## Proximity partners of BioID2-tagged RPA3 in human HEK293 cells compared with cells lacking the bait

RPA3 is the smallest subunit of replication protein A, the heterotrimeric single-stranded DNA-binding complex that also contains RPA1 and either RPA2 (canonical RPA) or the primate-specific RPA4 (alternative RPA). RPA3 was fused at its N-terminus to the biotin ligase BioID2 and expressed from a doxycycline-inducible locus in HEK293 cells given free biotin, so that nearby proteins became biotinylated. Biotinylated proteins were captured on streptavidin under denaturing conditions and compared with captures from parental cells carrying no BioID2 fusion.

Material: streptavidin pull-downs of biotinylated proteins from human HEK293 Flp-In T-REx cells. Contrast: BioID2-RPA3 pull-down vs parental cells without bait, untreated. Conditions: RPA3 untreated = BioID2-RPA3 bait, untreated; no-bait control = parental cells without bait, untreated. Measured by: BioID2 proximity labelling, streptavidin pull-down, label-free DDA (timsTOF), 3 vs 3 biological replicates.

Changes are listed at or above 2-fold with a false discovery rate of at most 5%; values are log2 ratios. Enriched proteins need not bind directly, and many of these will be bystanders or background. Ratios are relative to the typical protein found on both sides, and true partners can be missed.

Of 373 proteins tested, 133 were enriched.

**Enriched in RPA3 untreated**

| Gene | Accession | Protein | Log2 ratio | Consistent replicates |
| --- | --- | --- | --- | --- |
| NONO | Q15233 | Non-POU domain-containing octamer-binding protein | +5.6 | 3/3 |
| CCT8 | P50990 | T-complex protein 1 subunit theta | +4.2 | 3/3 |
| TCP1 | P17987 | T-complex protein 1 subunit alpha | +3.7 | 3/3 |

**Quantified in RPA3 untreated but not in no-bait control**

| Gene | Accession | Protein | Replicates detected |
| --- | --- | --- | --- |
| RPA3 | P35244 | Replication protein A 14 kDa subunit | 3/3 |
| NACA | E9PAV3 | Nascent polypeptide-associated complex subunit alpha, muscle-specific form | 3/3 |
| DVL2 | O14641 | Segment polarity protein dishevelled homolog DVL-2 | 3/3 |
| TXNL1 | O43396 | Thioredoxin-like protein 1 | 3/3 |
| DVL3 | Q92997 | Segment polarity protein dishevelled homolog DVL-3 | 3/3 |
| RBM27 | Q9P2N5 | RNA-binding protein 27 | 3/3 |
| CSTF2T | Q9H0L4 | Cleavage stimulation factor subunit 2 tau variant | 3/3 |
| PLOD2 | O00469 | Procollagen-lysine,2-oxoglutarate 5-dioxygenase 2 | 3/3 |
| NSFL1C | Q9UNZ2 | NSFL1 cofactor p47 | 3/3 |
| PIGS | Q96S52 | GPI-anchor transamidase component PIGS | 3/3 |
| NCL | P19338 | Nucleolin | 3/3 |
| PDCD5 | O14737 | Programmed cell death protein 5 | 3/3 |
| UBAP2L | Q14157 | Ubiquitin-associated protein 2-like | 3/3 |
| RPL29 | P47914 | Large ribosomal subunit protein eL29 | 3/3 |
| ATXN2L | Q8WWM7 | Ataxin-2-like protein | 3/3 |
| CTTN | Q14247 | Src substrate cortactin | 3/3 |
| ETAA1 | Q9NY74 | Ewing's tumor-associated antigen 1 | 3/3 |
| PSPC1 | Q8WXF1 | Paraspeckle component 1 | 3/3 |
| OBI1 | Q5W0B1 | ORC ubiquitin ligase 1 | 3/3 |
| PFDN2 | Q9UHV9 | Prefoldin subunit 2 | 3/3 |
| DVL1/DVL1P1 | O14640 | Segment polarity protein dishevelled homolog DVL-1 | 3/3 |
| HDLBP | Q00341 | Vigilin | 3/3 |
| BTF3 | P20290 | Transcription factor BTF3 | 3/3 |
| MAP1B | P46821 | Microtubule-associated protein 1B | 3/3 |
| IRAK1 | P51617 | Interleukin-1 receptor-associated kinase 1 | 3/3 |
| PDCL3 | Q9H2J4 | Phosducin-like protein 3 | 3/3 |
| PAK2 | Q13177 | Serine/threonine-protein kinase PAK 2 | 3/3 |
| CD2AP | Q9Y5K6 | CD2-associated protein | 3/3 |
| PCNP | Q8WW12 | PEST proteolytic signal-containing nuclear protein | 3/3 |
| BCLAF1 | Q9NYF8 | Bcl-2-associated transcription factor 1 | 3/3 |
| SF3B2 | Q13435 | Splicing factor 3B subunit 2 | 3/3 |
| STMN1 | P16949 | Stathmin | 3/3 |
| RPL34 | P49207 | Large ribosomal subunit protein eL34 | 3/3 |
| FXR1 | P51114 | RNA-binding protein FXR1 | 3/3 |
| PALLD | Q8WX93 | Palladin | 3/3 |
| TJP2 | Q9UDY2 | Tight junction protein 2 | 3/3 |
| RAB3GAP2 | Q9H2M9 | Rab3 GTPase-activating protein non-catalytic subunit | 3/3 |
| STEEP1 | Q9H5V9 | STING ER exit protein | 3/3 |
| RPL35A | P18077 | Large ribosomal subunit protein eL33 | 3/3 |
| CAMSAP1 | Q5T5Y3 | Calmodulin-regulated spectrin-associated protein 1 | 3/3 |
| NOL11 | Q9H8H0 | Nucleolar protein 11 | 3/3 |
| PUS7 | Q96PZ0 | Pseudouridylate synthase 7 homolog | 3/3 |
| HNRNPF | P52597 | Heterogeneous nuclear ribonucleoprotein F | 3/3 |
| SMCHD1 | A6NHR9 | Structural maintenance of chromosomes flexible hinge domain-containing protein 1 | 3/3 |
| TBC1D15 | Q8TC07 | TBC1 domain family member 15 | 3/3 |
| THRAP3 | Q9Y2W1 | Thyroid hormone receptor-associated protein 3 | 3/3 |
| YEATS2 | Q9ULM3 | YEATS domain-containing protein 2 | 3/3 |
| NOC4L | Q9BVI4 | Nucleolar complex protein 4 homolog | 3/3 |
| MAP4 | P27816 | Microtubule-associated protein 4 | 3/3 |
| RPL17 | P18621 | Large ribosomal subunit protein uL22 | 3/3 |
| POLA1 | P09884 | DNA polymerase alpha catalytic subunit | 3/3 |
| NUFIP2 | Q7Z417 | FMR1-interacting protein NUFIP2 | 3/3 |
| TAF9 | Q16594 | Transcription initiation factor TFIID subunit 9 | 3/3 |
| PRPF3 | O43395 | U4/U6 small nuclear ribonucleoprotein Prp3 | 3/3 |
| BRIP1 | Q9BX63 | Fanconi anemia group J protein | 3/3 |
| ST13/ST13P5/ST13P4 | P50502 | Hsc70-interacting protein | 3/3 |
| SNW1 | Q13573 | SNW domain-containing protein 1 | 3/3 |
| DDX42 | Q86XP3 | ATP-dependent RNA helicase DDX42 | 3/3 |
| BTF3L4 | Q96K17 | Transcription factor BTF3 homolog 4 | 3/3 |
| PSMD4 | P55036 | 26S proteasome non-ATPase regulatory subunit 4 | 3/3 |
| VCPIP1 | Q96JH7 | Deubiquitinating protein VCPIP1 | 3/3 |
| NUDC | Q9Y266 | Nuclear migration protein nudC | 3/3 |
| AHNAK | Q09666 | Neuroblast differentiation-associated protein AHNAK | 3/3 |
| PSMC1 | P62191 | 26S proteasome regulatory subunit 4 | 3/3 |
| COX6C | P09669 | Cytochrome c oxidase subunit 6C | 3/3 |
| NUP214 | P35658 | Nuclear pore complex protein Nup214 | 3/3 |
| TP53 | P04637 | Cellular tumor antigen p53 | 3/3 |
| RPL7L1 | Q6DKI1 | Ribosomal protein uL30-like | 3/3 |
| DNAJB1 | P25685 | DnaJ homolog subfamily B member 1 | 3/3 |
| EMSY | Q7Z589 | BRCA2-interacting transcriptional repressor EMSY | 3/3 |
| DIS3 | Q9Y2L1 | Exosome complex exonuclease RRP44 | 3/3 |
| CD2BP2 | O95400 | CD2 antigen cytoplasmic tail-binding protein 2 | 3/3 |
| TCOF1 | Q13428 | Treacle protein | 3/3 |
| RBM17 | Q96I25 | Splicing factor 45 | 3/3 |
| MRE11 | P49959 | Double-strand break repair protein MRE11 | 3/3 |
| POLA2 | Q14181 | DNA polymerase alpha subunit B | 3/3 |
| GATAD2B | Q8WXI9 | Transcriptional repressor p66-beta | 3/3 |
| FLII | Q13045 | Protein flightless-1 homolog | 3/3 |
| SFXN4 | Q6P4A7 | Sideroflexin-4 | 3/3 |
| LIN54 | Q6MZP7 | Protein lin-54 homolog | 3/3 |
| SALL2 | Q9Y467 | Sal-like protein 2 | 3/3 |
| PPM1G | O15355 | Protein phosphatase 1G | 3/3 |
| GTF3C5 | Q9Y5Q8 | General transcription factor 3C polypeptide 5 | 3/3 |
| ADNP | Q9H2P0 | Activity-dependent neuroprotector homeobox protein | 3/3 |
| SMARCAL1 | Q9NZC9 | SWI/SNF-related matrix-associated actin-dependent regulator of chromatin subfamily A-like protein 1 | 3/3 |
| PRKAR2A | P13861 | cAMP-dependent protein kinase type II-alpha regulatory subunit | 3/3 |
| MKI67 | P46013 | Proliferation marker protein Ki-67 | 3/3 |
| SRPRA | P08240 | Signal recognition particle receptor subunit alpha | 3/3 |
| CHORDC1 | Q9UHD1 | Cysteine and histidine-rich domain-containing protein 1 | 3/3 |
| SERBP1 | Q8NC51 | SERPINE1 mRNA-binding protein 1 | 3/3 |
| ZC3H18 | E7ERS3 | Zinc finger CCCH-type containing 18 | 3/3 |
| WAPL | Q7Z5K2 | Wings apart-like protein homolog | 3/3 |
| CNN3 | Q15417 | Calponin-3 | 3/3 |
| NUP153 | P49790 | Nuclear pore complex protein Nup153 | 3/3 |
| CHAMP1 | Q96JM3 | Chromosome alignment-maintaining phosphoprotein 1 | 3/3 |
| GTF3C1 | Q12789 | General transcription factor 3C polypeptide 1 | 3/3 |
| SPEN | Q96T58 | Msx2-interacting protein | 3/3 |
| SRCAP | Q6ZRS2 | Helicase SRCAP | 3/3 |
| ELOB | Q15370 | Elongin-B | 3/3 |
| SF3A1 | Q15459 | Splicing factor 3A subunit 1 | 3/3 |
| CGN | Q9P2M7 | Cingulin | 3/3 |
| JPT1 | Q9UK76 | Jupiter microtubule associated homolog 1 | 3/3 |
| CCNB1 | P14635 | G2/mitotic-specific cyclin-B1 | 3/3 |
| TPX2 | Q9ULW0 | Targeting protein for Xklp2 | 3/3 |
| CHMP4B | Q9H444 | Charged multivesicular body protein 4b | 3/3 |
| RAC3 | P60763 | Ras-related C3 botulinum toxin substrate 3 | 3/3 |
| JPT2 | Q9H910 | Jupiter microtubule associated homolog 2 | 3/3 |
| RBBP6 | Q7Z6E9 | E3 ubiquitin-protein ligase RBBP6 | 3/3 |
| NUP50 | Q9UKX7 | Nuclear pore complex protein Nup50 | 3/3 |
| WASHC5 | Q12768 | WASH complex subunit 5 | 3/3 |
| SAP30BP | Q9UHR5 | SAP30-binding protein | 3/3 |
| SF1 | Q15637 | Splicing factor 1 | 3/3 |
| TJP1 | Q07157 | Tight junction protein 1 | 3/3 |
| GTPBP4 | Q9BZE4 | GTP-binding protein 4 | 3/3 |
| USP39 | Q53GS9 | Ubiquitin carboxyl-terminal hydrolase 39 | 3/3 |
| WDHD1 | O75717 | WD repeat and HMG-box DNA-binding protein 1 | 3/3 |
| GPKOW | Q92917 | G-patch domain and KOW motifs-containing protein | 3/3 |
| CMPK1 | P30085 | UMP-CMP kinase | 3/3 |
| WDR82 | Q6UXN9 | WD repeat-containing protein 82 | 3/3 |
| STAU1 | O95793 | Double-stranded RNA-binding protein Staufen homolog 1 | 3/3 |
| ESF1 | Q9H501 | ESF1 homolog | 3/3 |
| UBFD1 | O14562 | Ubiquitin domain-containing protein UBFD1 | 3/3 |
| PRRC2C | Q9Y520 | Protein PRRC2C | 3/3 |
| PRCC | Q92733 | Proline-rich protein PRCC | 3/3 |
| VPS51 | Q9UID3 | Vacuolar protein sorting-associated protein 51 homolog | 3/3 |
| WRNIP1 | Q96S55 | ATPase WRNIP1 | 3/3 |
| TRIR | Q9BQ61 | Telomerase RNA component interacting RNase | 3/3 |
| NCOR1 | O75376 | Nuclear receptor corepressor 1 | 3/3 |
| RPL36 | Q9Y3U8 | Large ribosomal subunit protein eL36 | 3/3 |
| PDS5A | Q29RF7 | Sister chromatid cohesion protein PDS5 homolog A | 3/3 |

The paraspeckle and splicing protein NONO is the most strongly enriched, followed by the TRiC chaperonin subunits CCT8 and TCP1, which may reflect folding of the newly made fusion protein. Several RNA-processing factors, such as SF1, THRAP3, CSTF2T and UBAP2L, also score. Proximity labelling reports neighbours and not only direct binders, and since the control cells lack any biotin ligase, some hits may be common to nuclear BioID2 fusions in general.